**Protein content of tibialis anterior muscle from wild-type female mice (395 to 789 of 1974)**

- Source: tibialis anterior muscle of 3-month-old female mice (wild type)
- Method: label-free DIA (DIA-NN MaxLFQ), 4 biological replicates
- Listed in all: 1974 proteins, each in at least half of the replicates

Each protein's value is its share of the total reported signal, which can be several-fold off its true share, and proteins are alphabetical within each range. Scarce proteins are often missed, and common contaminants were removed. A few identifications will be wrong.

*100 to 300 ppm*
- Acot2 – Acyl-coenzyme A thioesterase 2, mitochondrial
- Adh1 – Alcohol dehydrogenase 1
- Ahcy – Adenosylhomocysteinase
- Aimp1 – Aminoacyl tRNA synthase complex-interacting multifunctional protein 1
- Akr1b10 – MCG142264, isoform CRA_b
- Aldh4a1 – Delta-1-pyrroline-5-carboxylate dehydrogenase, mitochondrial
- Anxa11 – Annexin A11
- Anxa2 – Annexin A2
- Anxa5 – Annexin A5
- Apoa2 – Apolipoprotein A-II
- Atad1 – Outer mitochondrial transmembrane helix translocase
- Atic – Bifunctional purine biosynthesis protein ATIC
- Atp1b2 – Sodium/potassium-transporting ATPase subunit beta-2
- Bag3 – BAG family molecular chaperone regulator 3
- Bgn – Biglycan
- Bphl – Serine hydrolase BPHL
- Bpnt2 – Golgi-resident adenosine 3',5'-bisphosphate 3'-phosphatase
- Ca2 – Carbonic anhydrase 2
- Cacng1 – Voltage-dependent calcium channel gamma-1 subunit
- Camk2g – Calcium/calmodulin-dependent protein kinase type II subunit gamma
- Canx – Calnexin
- Capn2 – Calpain-2 catalytic subunit
- Capn3 – Calpain-3
- Carnmt1 – Carnosine N-methyltransferase
- Casq2 – Calsequestrin-2
- Cbr1 – Carbonyl reductase [NADPH] 1
- Ces1c – Carboxylesterase 1C
- Ces1d – Carboxylesterase 1D
- Cltc – Clathrin heavy chain 1
- Cmbl – Carboxymethylenebutenolidase homolog
- Col4a2 – Collagen alpha-2(IV) chain
- Col5a1 – Collagen alpha-1(V) chain
- Coq5 – 2-methoxy-6-polyprenyl-1,4-benzoquinol methylase, mitochondrial
- Cyb5a – Cytochrome b5
- Ddx39b – Spliceosome RNA helicase Ddx39b
- Dhrs7c – Dehydrogenase/reductase SDR family member 7C
- Dmd – Dystrophin
- Dnm1l – Dynamin-1-like protein
- Dpp3 – Dipeptidyl peptidase 3
- Echs1 – Enoyl-CoA hydratase, mitochondrial
- Eef1d – Elongation factor 1-delta
- Ehd2 – EH domain-containing protein 2
- Eif1 – Eukaryotic translation initiation factor 1
- Ensa – Alpha-endosulfine
- Fam114a2 – Protein FAM114A2
- Fam162a – Protein FAM162A
- Fbn1 – Fibrillin-1
- Fbp2 – Fructose-1,6-bisphosphatase isozyme 2
- Fermt2 – Fermitin family homolog 2
- Fga – Fibrinogen alpha chain
- Fundc2 – FUN14 domain-containing protein 2
- Gart – Trifunctional purine biosynthetic protein adenosine-3
- Gmpr – GMP reductase 1
- Gsr – Glutathione reductase, mitochondrial
- Hpx – Hemopexin
- Hrc – Histidine rich calcium binding protein, isoform CRA_a
- Hspb7 – Heat shock protein beta-7
- Kera – Keratocan
- Kgd4 – Alpha-ketoglutarate dehydrogenase component 4
- Kpna3 – Importin subunit alpha-4
- Lamb1 – Laminin subunit beta-1
- Lamc1 – Laminin subunit gamma-1
- Lmna – Prelamin-A/C
- Lonp1 – Lon protease homolog, mitochondrial
- Man2a2 – Alpha-mannosidase 2x
- Mccc1 – Methylcrotonoyl-CoA carboxylase subunit alpha, mitochondrial
- Metap2 – Methionine aminopeptidase 2
- Mgst3 – Glutathione S-transferase 3, mitochondrial
- Mpc1 – Mitochondrial pyruvate carrier 1
- Mpi – Mannose-6-phosphate isomerase
- Mpst – 3-mercaptopyruvate sulfurtransferase
- Myh6 – Myosin-6
- Myh7b – Myosin-7B
- Myoz2 – Myozenin-2
- Mypn – Myopalladin
- Nampt – Nicotinamide phosphoribosyltransferase
- Ndufa11 – NADH dehydrogenase [ubiquinone] 1 alpha subcomplex subunit 11
- Ndufab1 – Acyl carrier protein, mitochondrial
- Ndufb11 – NADH dehydrogenase [ubiquinone] 1 beta subcomplex subunit 11, mitochondrial
- Ndufb3 – NADH dehydrogenase [ubiquinone] 1 beta subcomplex subunit 3
- Ndufb7 – NADH dehydrogenase [ubiquinone] 1 beta subcomplex subunit 7
- Nutf2 – Nuclear transport factor 2
- Oxct1 – Succinyl-CoA:3-ketoacid coenzyme A transferase 1, mitochondrial
- Pbxip1 – Pre-B-cell leukemia transcription factor-interacting protein 1
- Pc – Pyruvate carboxylase, mitochondrial
- Pcca – Propionyl-CoA carboxylase alpha chain, mitochondrial
- Pdk2 – [Pyruvate dehydrogenase (acetyl-transferring)] kinase isozyme 2, mitochondrial
- Phka1 – Phosphorylase b kinase regulatory subunit alpha, skeletal muscle isoform
- Plpbp – Pyridoxal phosphate homeostasis protein
- Ppp1cb – Serine/threonine-protein phosphatase PP1-beta catalytic subunit
- Ppp1r2 – Protein phosphatase inhibitor 2
- Ppp2ca – Serine/threonine-protein phosphatase 2A catalytic subunit alpha isoform
- Ppp3ca – Protein phosphatase 3 catalytic subunit alpha
- Prelp – Prolargin
- Prkaca – cAMP-dependent protein kinase catalytic subunit alpha
- Prkar2a – cAMP-dependent protein kinase type II-alpha regulatory subunit
- Prr33 – Proline-rich protein 33
- Psma5 – Proteasome subunit alpha type-5
- Psme4 – Proteasome activator complex subunit 4
- Pygb – Glycogen phosphorylase, brain form
- Rab1b – Ras-related protein Rab-1B
- Rac1 – Ras-related C3 botulinum toxin substrate 1
- Rack1 – Small ribosomal subunit protein RACK1
- Rnh1 – Ribonuclease inhibitor
- Rpl14 – Large ribosomal subunit protein eL14
- Rpl17 – Large ribosomal subunit protein uL22
- Rpl18a – Large ribosomal subunit protein eL20
- Rpl21 – Large ribosomal subunit protein eL21
- Rpl26 – Large ribosomal subunit protein uL24
- Rpl5 – Large ribosomal subunit protein uL18
- Rpl6 – Large ribosomal subunit protein eL6
- Rps20 – Small ribosomal subunit protein uS10
- Rps3 – Small ribosomal subunit protein uS3
- Rps3a – Small ribosomal subunit protein eS1
- Rps9 – Small ribosomal subunit protein uS4
- Samm50 – Sorting and assembly machinery component 50 homolog
- Sdhd – Succinate dehydrogenase [ubiquinone] cytochrome b small subunit, mitochondrial
- Serpina1b – Alpha-1-antitrypsin 1-2
- Sgcg – Gamma-sarcoglycan
- Slc16a3 – Monocarboxylate transporter 4
- Slc37a4 – Protein Slc37a4
- Spr – Sepiapterin reductase
- Stac3 – SH3 and cysteine-rich domain-containing protein 3
- Stip1 – Stress-induced-phosphoprotein 1
- Synm – Synemin
- Synpo2l – Synaptopodin 2-like protein
- Tagln – Transgelin
- Tmem109 – Voltage-gated monoatomic cation channel TMEM109
- Ttr – Transthyretin
- Tuba8 – Tubulin alpha-8 chain
- Uba1 – Ubiquitin-like modifier-activating enzyme 1
- Ube2d1 – Ubiquitin-conjugating enzyme E2 D1
- Usp5 – Ubiquitin carboxyl-terminal hydrolase 5
- Ybx3 – Y-box-binding protein 3
- Ywhag – 14-3-3 protein gamma

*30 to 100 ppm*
- 0610037L13Rik – Isoform of Q8BHG2, Protein 0610037L13Rik
- Abce1 – ATP-binding cassette sub-family E member 1
- Abhd11 – sn-1-specific diacylglycerol lipase ABHD11
- Acadsb – Short/branched chain specific acyl-CoA dehydrogenase, mitochondrial
- Acot13 – Acyl-coenzyme A thioesterase 13
- Acp1 – Low molecular weight phosphotyrosine protein phosphatase
- Acsl6 – Long-chain-fatty-acid--CoA ligase 6
- Actn4 – Alpha-actinin-4
- Actr2 – Actin-related protein 2
- Actr3 – Actin-related protein 3
- Acyp1 – Acylphosphatase-1
- Adh5 – Alcohol dehydrogenase class-3
- Adk – Adenosine kinase
- Ak3 – GTP:AMP phosphotransferase AK3, mitochondrial
- Akr7a2 – Aflatoxin B1 aldehyde reductase member 2
- Aldh1a1 – Aldehyde dehydrogenase 1A1
- Aldh7a1 – Alpha-aminoadipic semialdehyde dehydrogenase
- Apeh – Acylamino-acid-releasing enzyme
- Arhgdia – Rho GDP-dissociation inhibitor 1
- Aspn – Asporin
- Asrgl1 – Isoaspartyl peptidase/L-asparaginase
- Atad3a – ATPase family AAA domain-containing protein 3A
- Atl2 – Atlastin-2
- Atox1 – Copper transport protein ATOX1
- Auh – Methylglutaconyl-CoA hydratase, mitochondrial
- Bcat2 – Branched-chain-amino-acid aminotransferase, mitochondrial
- Blvrb – Flavin reductase (NADPH)
- Cab39 – Calcium-binding protein 39
- Camk2b – Isoform of P28652, Calcium/calmodulin-dependent protein kinase II, beta, isoform CRA_b
- Cand2 – Cullin-associated NEDD8-dissociated protein 2
- Cap2 – Adenylyl cyclase-associated protein 2
- Capn1 – Calpain-1 catalytic subunit
- Capns1 – Calpain small subunit 1
- Cat – Catalase
- Cavin2 – Caveolae-associated protein 2
- Cct7 – T-complex protein 1 subunit eta
- Chchd3 – MICOS complex subunit Mic19
- Ckb – Creatine kinase B-type
- Clybl – Citramalyl-CoA lyase, mitochondrial
- Col12a1 – Collagen alpha-1(XII) chain
- Col15a1 – Collagen alpha-1(XV) chain
- Col5a3 – Collagen type V alpha 3 chain
- Cops3 – COP9 signalosome complex subunit 3
- Cops8 – COP9 signalosome complex subunit 8
- Coq10a – Protein Coq10a
- Coro6 – Coronin-6
- Cox7a2 – Cytochrome c oxidase subunit 7A2, mitochondrial
- Crip1 – Cysteine-rich protein 1
- Csnk2a1 – Casein kinase II subunit alpha
- Csrp1 – Cysteine and glycine-rich protein 1
- Ctsb – Cathepsin B
- Cyb5r1 – NADH-cytochrome b5 reductase 1
- Cyb5r3 – NADH-cytochrome b5 reductase 3
- Cyp4f39 – Protein Cyp4f39
- Cyrib – CYFIP-related Rac1 interactor B
- Dag1 – Dystroglycan 1
- Dcun1d2 – DCN1-like protein 2
- Ddx3x – ATP-dependent RNA helicase DDX3X
- Dhrs4 – Dehydrogenase/reductase SDR family member 4
- Dnajc11 – DnaJ homolog subfamily C member 11
- Dpysl2 – Dihydropyrimidinase-related protein 2
- Dusp23 – Dual specificity protein phosphatase 23
- Dync1h1 – Cytoplasmic dynein 1 heavy chain 1
- Dysf – Dysferlin
- Edf1 – Endothelial differentiation-related factor 1
- Eef1a1 – Elongation factor 1-alpha 1
- Eef1b – Elongation factor 1-beta
- Ehbp1l1 – EH domain-binding protein 1-like protein 1
- Ehd1 – EH domain-containing protein 1
- Eif3c – Eukaryotic translation initiation factor 3 subunit C
- Eif4a1 – Eukaryotic initiation factor 4A-I
- Eloc – Elongin-C
- Epdr1 – Mammalian ependymin-related protein 1
- Epm2a – Laforin
- Eprs1 – Bifunctional glutamate/proline--tRNA ligase
- Erp44 – Endoplasmic reticulum resident protein 44
- Ethe1 – Persulfide dioxygenase ETHE1, mitochondrial
- Fech – Ferrochelatase, mitochondrial
- Fth1 – Ferritin heavy chain
- Ftl1 – Ferritin light chain 1
- Gars1 – Glycine--tRNA ligase
- Glrx3 – Glutaredoxin-3
- Gpd1l – Glycerol-3-phosphate dehydrogenase 1-like protein
- Grhpr – Glyoxylate reductase/hydroxypyruvate reductase
- Gsn – Gelsolin
- Gsta4 – Glutathione S-transferase A4
- Gstm5 – Glutathione S-transferase Mu 5
- Gsto1 – Glutathione S-transferase omega-1
- H2az1/H2az2 – Histone H2A.Z
- Hacd1 – Very-long-chain (3R)-3-hydroxyacyl-CoA dehydratase 1
- Hagh – Hydroxyacylglutathione hydrolase, mitochondrial
- Hba – Hemoglobin subunit alpha
- Hdgf – Hepatoma-derived growth factor
- Hmgcl – Hydroxymethylglutaryl-CoA lyase, mitochondrial
- Hnrnpa2b1 – Heterogeneous nuclear ribonucleoproteins A2/B1
- Hnrnpa3 – Heterogeneous nuclear ribonucleoprotein A3
- Hnrnpd – Heterogeneous nuclear ribonucleoprotein D0
- Hnrnph1 – Heterogeneous nuclear ribonucleoprotein H
- Hnrnpl – Heterogeneous nuclear ribonucleoprotein L
- Hsp90b1 – Endoplasmin
- Hspa4 – Heat shock 70 kDa protein 4
- Hspb3 – Heat shock protein beta-3
- Huwe1 – E3 ubiquitin-protein ligase HUWE1
- Itgb1 – Integrin beta-1
- Itpa – Inosine triphosphate pyrophosphatase
- Ivd – Isovaleryl-CoA dehydrogenase, mitochondrial
- Jph1 – Junctophilin-1
- Klhl40 – Kelch-like protein 40
- Kyat1 – Kynurenine--oxoglutarate transaminase 1
- Lamb2 – Laminin subunit beta-2
- Lap3 – Cytosol aminopeptidase
- Lcmt1 – Leucine carboxyl methyltransferase 1
- Letm1 – Mitochondrial proton/calcium exchanger protein
- Lman1 – Protein ERGIC-53
- Lmcd1 – LIM and cysteine-rich domains protein 1
- Lmnb2 – Lamin-B2
- Lrpprc – Leucine-rich PPR motif-containing protein, mitochondrial
- Lrrc20 – Leucine-rich repeat-containing protein 20
- Lypla1 – Acyl-protein thioesterase 1
- Macroh2a1 – Core histone macro-H2A.1
- Maob – Amine oxidase [flavin-containing] B
- Map2k2 – Dual specificity mitogen-activated protein kinase kinase 2
- Map2k3 – Dual specificity mitogen-activated protein kinase kinase 3
- Map4 – Isoform of P27546, Microtubule-associated protein 4
- Mapk12 – Mitogen-activated protein kinase 12
- Mapre3 – Microtubule-associated protein RP/EB family member 3
- Mapt – Microtubule-associated protein tau
- Mars1 – Methionine--tRNA ligase, cytoplasmic
- Mbp – Myelin basic protein
- Mcts1 – Malignant T-cell-amplified sequence 1
- Me1 – NADP-dependent malic enzyme
- Me3 – NADP-dependent malic enzyme, mitochondrial
- Mecr – Enoyl-[acyl-carrier-protein] reductase, mitochondrial
- Mmab – Corrinoid adenosyltransferase MMAB
- Mpc2 – Mitochondrial pyruvate carrier 2
- Mtdh – Protein LYRIC
- Mtnd5 – NADH-ubiquinone oxidoreductase chain 5
- Mtx2 – Metaxin-2
- Myh11 – Myosin-11
- Myh9 – Myosin-9
- Myl9 – Myosin regulatory light polypeptide 9
- Nans – N-acetylneuraminate-9-phosphate synthase
- Nap1l4 – Nucleosome assembly protein 1-like 4
- Nars1 – Asparagine--tRNA ligase, cytoplasmic
- Naxe – NAD(P)H-hydrate epimerase
- Ndufa1 – NADH dehydrogenase [ubiquinone] 1 alpha subcomplex subunit 1
- Nedd4 – E3 ubiquitin-protein ligase NEDD4
- Nit2 – Omega-amidase NIT2
- Nol3 – Nucleolar protein 3
- Npepps – Puromycin-sensitive aminopeptidase
- Nqo2 – Ribosyldihydronicotinamide dehydrogenase [quinone]
- Nsfl1c – NSFL1 cofactor p47
- Nup85 – Nuclear pore complex protein Nup85
- Oat – Ornithine aminotransferase, mitochondrial
- Ola1 – Obg-like ATPase 1
- Opa1 – Dynamin-like GTPase OPA1, mitochondrial
- Oplah – 5-oxoprolinase
- Oxsr1 – Serine/threonine-protein kinase OSR1
- Pa2g4 – Proliferation-associated protein 2G4
- Pacsin3 – Protein kinase C and casein kinase II substrate protein 3
- Paics – Bifunctional phosphoribosylaminoimidazole carboxylase/phosphoribosylaminoimidazole succinocarboxamide synthetase
- Pank4 – 4'-phosphopantetheine phosphatase
- Pcmt1 – Protein-L-isoaspartate(D-aspartate) O-methyltransferase
- Pdap1 – 28 kDa heat- and acid-stable phosphoprotein
- Pdhx – Pyruvate dehydrogenase protein X component, mitochondrial
- Pdia3 – Protein disulfide-isomerase A3
- Pdpr – Pyruvate dehydrogenase phosphatase regulatory subunit, mitochondrial
- Pfn2 – Profilin-2
- Pgam1 – Phosphoglycerate mutase 1
- Pgd – 6-phosphogluconate dehydrogenase, decarboxylating
- Pgp – Glycerol-3-phosphate phosphatase
- Phospho1 – Phosphoethanolamine/phosphocholine phosphatase
- Phykpl – 5-phosphohydroxy-L-lysine phospho-lyase
- Pitpna – Phosphatidylinositol transfer protein alpha isoform
- Plin4 – Perilipin-4
- Ppa1 – Inorganic pyrophosphatase
- Ppp1r14c – Protein phosphatase 1 regulatory subunit 14C
- Ppp1r3a – Protein phosphatase 1 regulatory subunit 3A
- Ppp3r1 – Calcineurin subunit B type 1
- Ppp5c – Serine/threonine-protein phosphatase 5
- Prep – Prolyl endopeptidase
- Prkaa2 – 5'-AMP-activated protein kinase catalytic subunit alpha-2
- Prxl2b – Prostamide/prostaglandin F synthase
- Psma1 – Proteasome subunit alpha type-1
- Psma6 – Proteasome subunit alpha type-6
- Psma7 – Proteasome subunit alpha type-7
- Psmb1 – Proteasome subunit beta type-1
- Psmb2 – Proteasome subunit beta type-2
- Psmb4 – Proteasome subunit beta type-4
- Psmc2 – 26S proteasome regulatory subunit 7
- Psmc4 – 26S proteasome regulatory subunit 6B
- Psmc5 – 26S proteasome regulatory subunit 8
- Psmc6 – 26S proteasome regulatory subunit 10B
- Psmd11 – 26S proteasome non-ATPase regulatory subunit 11
- Psmd2 – 26S proteasome non-ATPase regulatory subunit 2
- Ptges2 – Prostaglandin E synthase 2
- Qars1 – Glutamine--tRNA ligase
- Qdpr – Dihydropteridine reductase
- Rab11b – Ras-related protein Rab-11B
- Rab7a – Ras-related protein Rab-7a
- Rcn2 – Reticulocalbin-2
- Reep5 – Receptor expression-enhancing protein 5
- Rhoa – Transforming protein RhoA
- Rpl10a – Large ribosomal subunit protein uL1
- Rpl15 – Large ribosomal subunit protein eL15
- Rpl18 – Large ribosomal subunit protein eL18
- Rpl22 – Large ribosomal subunit protein eL22
- Rpl27 – Large ribosomal subunit protein eL27
- Rpl31 – Large ribosomal subunit protein eL31
- Rpl32 – Large ribosomal subunit protein eL32
- Rpl4 – Large ribosomal subunit protein uL4
- Rpl8 – Large ribosomal subunit protein uL2
- Rps10 – Small ribosomal subunit protein eS10
- Rps13 – Small ribosomal subunit protein uS15
- Rps14 – Small ribosomal subunit protein uS11
- Rps16 – Small ribosomal subunit protein uS9
- Rps17 – Small ribosomal subunit protein eS17
- Rps25 – Small ribosomal subunit protein eS25
- Rps27l – Small ribosomal subunit protein eS27-like
- Rps28 – Small ribosomal subunit protein eS28
- Rps8 – Small ribosomal subunit protein eS8
- Rpsa – Small ribosomal subunit protein uS2
- Rtn3 – Reticulon-3
- Rtn4ip1 – NAD(P)H oxidoreductase RTN4IP1, mitochondrial
- Sars1 – Serine--tRNA ligase, cytoplasmic
- Sccpdh – Saccharopine dehydrogenase-like oxidoreductase
- Scrn3 – Secernin-3
- Sdr39u1 – Epimerase family protein SDR39U1
- Sec23a – Protein transport protein Sec23A
- Serbp1 – SERPINE1 mRNA-binding protein 1
- Serpinb6 – Serpin B6
- Serpinc1 – Antithrombin-III
- Sgca – Alpha-sarcoglycan
- Sgcb – Beta-sarcoglycan
- Skp1 – S-phase kinase-associated protein 1
- Slc25a20 – Mitochondrial carnitine/acylcarnitine carrier protein
- Smpx – Small muscular protein
- Smtnl2 – Smoothelin-like protein 2
- Snd1 – Staphylococcal nuclease domain-containing protein 1
- Srsf1 – Serine/arginine-rich splicing factor 1
- Srsf3 – Serine/arginine-rich splicing factor 3
- Stbd1 – Starch-binding domain-containing protein 1
- Stim1 – Stromal interaction molecule 1
- Suox – Sulfite oxidase, mitochondrial
- Surf4 – Surfeit locus protein 4
- Synpo – Synaptopodin
- Tardbp – TAR DNA-binding protein 43
- Tigar – Fructose-2,6-bisphosphatase TIGAR
- Tns1 – Tensin-1
- Trap1 – Heat shock protein 75 kDa, mitochondrial
- Tuba1a – Tubulin alpha-1A chain
- Tubb5 – Tubulin beta-5 chain
- Txndc17 – Thioredoxin domain-containing protein 17
- Ube2b – Ubiquitin-conjugating enzyme E2 B
- Ube2k – Ubiquitin-conjugating enzyme E2 K
- Ube2m – NEDD8-conjugating enzyme Ubc12
- Vmp1 – Vacuole membrane protein 1
- Wars1 – Tryptophan--tRNA ligase, cytoplasmic
- Wdr1 – WD repeat-containing protein 1
- Xirp1 – Xin actin-binding repeat-containing protein 1